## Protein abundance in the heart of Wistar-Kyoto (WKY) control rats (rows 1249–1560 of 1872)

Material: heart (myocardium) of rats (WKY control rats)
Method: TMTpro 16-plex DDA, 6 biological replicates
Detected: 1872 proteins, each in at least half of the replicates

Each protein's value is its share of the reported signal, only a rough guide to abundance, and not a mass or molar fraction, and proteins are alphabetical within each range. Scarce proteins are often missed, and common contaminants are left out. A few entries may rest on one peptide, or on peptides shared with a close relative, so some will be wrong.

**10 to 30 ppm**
Aars1 [P50475]
Abcb7 [Q704E8]
Abhd12 [Q6AYT7]
Abhd14b [Q6DGG1]
Adhfe1 [Q4QQW3]
Adi1 [Q562C9]
Akap6 [Q9WVC7]
Anp32b [Q9EST6]
Apaf1 [Q9EPV5]
Apoc3 [P06759]
Apoc4 [P55797]
Arhgap17 [Q99N37]
Arpc1a [Q99PD4]
Asb2 [Q5U2S6]
Atp1a2 [P06686]
Atp5mpl [D3Z9R8]
Blvra [P46844]
Cadm3 [Q1WIM3]
Camk2g [P11730]
Cap1 [Q08163]
Ccdc43 [Q5BK07]
Ccdc90b [Q4V897]
Cend1 [Q5FVI4]
Cfap36 [Q4V8E4]
Ctsb [P00787]
Ctsh [P00786]
Cux1 [P53565]
Dbnl [Q9JHL4]
Dpp4 [P14740]
Ece1 [P42893]
Eif4h [Q5XI72]
Emb [O88775]
Eno2 [P07323]
Entpd1 [P97687]
Ephx1 [P07687]
Esyt1 [Q9Z1X1]
Fkbp4 [Q9QVC8]
Flot2 [Q9Z2S9]
Fnta [Q04631]
Fxr1 [Q5XI81]
Gabarapl2 [P60522]
Git2 [Q66H91]
Gnb2 [P54313]
Golim4 [Q5BJK8]
Gphn [Q03555]
Gpld1 [Q8R2H5]
Gsta6 [Q6AXY0]
H1-1 [D4A3K5]
Hdhd2 [Q6AYR6]
Hmgn3 [Q66H40]
Hnrnpdl [Q3SWU3]
Ik [Q66HG8]
Itfg1 [Q8R4E1]
Itih3 [Q63416]
Lgals3 [P08699]
Lrrc39 [D3ZXS4]
Lsamp [Q62813]
Mapk3 [P21708]
Mapkapk3 [Q66H84]
Mx1 [P18588]
Mx2 [P18589]
Myl1 [P02600]
Myo18a [D3ZFD0]
Myo1d [Q63357]
Naprt [Q6XQN1]
Ndrg1 [Q6JE36]
Ndufa11 [Q80W89]
Nif3l1 [Q4V7D6]
Nln [P42676]
Nlrx1 [Q5FVQ8]
Nrdc [P47245]
Nubp1 [Q5I0L4]
Nucks1 [Q9EPJ0]
Nudt9 [Q5XIG0]
Oplah [P97608]
P01835
Pafah1b3 [O35263]
Pam [P14925]
Parm1 [Q6P9X9]
Pecam1 [Q3SWT0]
Pf4 [P06765]
Pfkl [P30835]
Phax [Q63068]
Picalm [O55012]
Por [P00388]
Ppm1a [P20650]
Ppt1 [P45479]
Prdx4 [Q9Z0V5]
Prkaa2 [Q09137]
Prkab2 [Q9QZH4]
Prkra [Q4V8C7]
Psmb4 [P34067]
Psmd1 [O88761]
Pxmp2 [Q07066]
Q642A4
Q64598
Rab4a [P05714]
Rab5a [M0RC99]
Rcn3 [I6L9G5]
Retsat [Q8VHE9]
Rexo2 [Q5U1X1]
Rpl36 [P39032]
Rpn2 [P25235]
Rras [D3Z8L7]
S100a8 [P50115]
Sars1 [Q6P799]
Sart1 [Q5XIW8]
Sbds [Q5RK30]
Selenop [P25236]
Shank3 [Q9JLU4]
Slc28a2 [Q62773]
Smim12 [D4ACP2]
Snx5 [B1H267]
Sparcl1 [P24054]
Ssbp1 [P28042]
Stam2 [Q5XHY7]
Sub1 [Q63396]
Trip10 [P97531]
Tubb3 [Q4QRB4]
Ubqln1 [Q9JJP9]
Uqcc3 [P0CD94]
Usp15 [Q9R085]
Xpnpep3 [B5DEQ3]
Zc3h14 [Q7TMD5]
Znf22 [Q9ERU2]
Zranb2 [O35986]

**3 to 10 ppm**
Aadat [Q64602]
Aars2 [D3ZX08]
Abca3 [A0A0G2K1Q8]
Abcb8 [Q5RKI8]
Abhd10 [Q5I0K5]
Adh1 [P06757]
Adra1b [P15823]
Akt1 [P47196]
Alcam [O35112]
Ambp [Q64240]
Aox3 [Q5QE80]
Apeh [P13676]
Arhgef1 [Q9Z1I6]
Arpc2 [P85970]
B0BNC9
Bag1 [B0K019]
Basp1 [Q05175]
Bet1l [O35152]
Bin3 [Q68FW8]
C5 [P08650]
C8b [P55314]
Cd14 [Q63691]
Cd9 [P40241]
Cdc37 [Q63692]
Cdc37l1 [Q5XIC3]
Cep43 [Q4V7C1]
Chmp3 [Q8CGS4]
Clic2 [Q5M883]
Clpb [Q9WTT2]
Cma1 [P50339]
Coro7 [O35828]
Cpox [Q3B7D0]
Creld2 [Q4G063]
Ctcf [Q9R1D1]
Cwc15 [Q5BJP2]
Dab2 [O88797]
Dars2 [Q3KRD0]
Dcxr [Q920P0]
Dmac2 [Q5I0I4]
Dnajb11 [Q6TUG0]
Dync1i2 [Q62871]
Dyrk1a [Q63470]
Echdc3 [Q3MIE0]
Ecsit [Q5XIC2]
Efnb1 [P52796]
Eif2ak2 [Q63184]
Eif3g [Q5RK09]
Eif5b [B2GUV7]
Eml1 [Q4V8C3]
Eml2 [Q6P6T4]
Enoph1 [Q5PPH0]
Erap1 [Q9JJ22]
Fabp4 [P70623]
Fah [P25093]
Fam107b [Q5U4F3]
Filip1 [Q8K4T4]
Fmc1 [Q4G012]
Gab2 [Q9EQH1]
Gak [P97874]
Galm [Q66HG4]
Gatc [D3ZY68]
Gnai2 [P04897]
Gnl1 [Q6MG06]
Gsta1 [P00502]
Hgs [Q9JJ50]
Hikeshi [Q5M808]
Hint3 [Q8K3P7]
Hnrnpc [G3V9R8]
Igfbp6 [P35572]
Impdh2 [E9PU28]
Ina [P23565]
Inpp5a [D3ZZX1]
Isca1 [Q80W96]
Kcnj11 [P70673]
Kif1c [O35787]
Klc4 [Q5PQM2]
Klkb1 [P14272]
Lima1 [F1LR10]
Litaf [P0C0T0]
Lpcat3 [Q5FVN0]
Mapre3 [Q5XIT1]
Mfn1 [Q8R4Z9]
Mknk1 [Q4G050]
Mpdz [O55164]
Mpz [P06907]
Mrpl10 [P0C2C4]
Mrpl17 [Q6PDW6]
Mrpl46 [Q5RK00]
Mrrf [Q5RKI9]
Mterf2 [Q5XIE2]
Mybbp1a [O35821]
Myg1 [Q641W2]
Naaa [Q5KTC7]
Naga [Q66H12]
Napepld [Q769K2]
Ncs1 [P62168]
Ncstn [Q8CGU6]
Ndrg4 [Q9Z2L9]
Ndufaf7 [Q5XI79]
Nfs1 [Q99P39]
Npffr2 [Q9EQD2]
Nploc4 [Q9ES54]
Nr3c1 [P06536]
Nt5c2 [D3ZMY7]
Nt5c3b [Q6AYP7]
Nudt4 [Q99MY2]
Numb [Q2LC84]
Nup153 [P49791]
Nup50 [O08587]
Ostc [B0K025]
P20762
Pacs1 [O88588]
Pcyox1 [Q99ML5]
Pde12 [Q6AXQ5]
Pdk4 [O54937]
Phldb1 [Q63312]
Pik3r4 [P0C0R5]
Pisd [D3ZAW2]
Pitpnb [P53812]
Plcb3 [Q99JE6]
Plcb4 [Q9QW07]
Popdc1 [Q3BCU4]
Ppm1b [P35815]
Ppp2r2d [P56932]
Prep [O70196]
Prkcd [P09215]
Prrc2a [Q6MG48]
Psmd13 [B0BN93]
Pspc1 [Q4KLH4]
Pter [Q63530]
Pycr3 [Q5PQJ6]
Q5U2Q3
Rab14 [P61107]
Rab21 [Q6AXT5]
Rab9a [Q99P75]
Rabep1 [O35550]
Rbmx [Q4V898]
Rbp1 [P02696]
Rgs10 [P49806]
Rhot2 [Q7TSA0]
Ric8a [Q80ZG1]
Rpl8 [P62919]
Rps24 [P62850]
Rps28 [P62859]
Ruvbl1 [P60123]
Sacm1l [Q9ES21]
Scamp1 [P56603]
Scoc [Q5RJZ6]
Sdf4 [Q91ZS3]
Selenof [Q923V8]
Septin4 [A0A096MJN4]
Serpina3m [Q63556]
Serping1 [Q6P734]
Sil1 [Q6P6S4]
Smu1 [Q99M63]
Snapin [P60192]
Snrpc [D3ZCL3]
Sorbs1 [P84109]
Spryd4 [Q4FZT8]
Ssr4 [Q07984]
Stat5b [P52632]
Synrg [Q9JKC9]
Tbcel [Q5PQJ7]
Tcp11l2 [Q568Z0]
Tgfb1i1 [Q99PD6]
Them4 [Q566R0]
Tmed7 [D3ZTX0]
Tmsb4x [P62329]
Tprkb [Q5PQR8]
Trim55 [Q5PQN5]
Trmt10c [Q5U2R4]
Tsfm [Q9QYU2]
Tspo [P16257]
Tubb2b [Q3KRE8]
Ubac1 [Q5XIR9]
Ubxn4 [Q5HZY0]
Ufd1 [Q9ES53]
Usf2 [Q63665]
Usp10 [Q3KR59]
Usp7 [Q4VSI4]
Vps28 [B5DEN9]
Wars1 [Q6P7B0]
Washc1 [B2RYF7]
Wdsub1 [Q5FVN8]
Xpnpep2 [Q99MA2]
Ybx1 [P62961]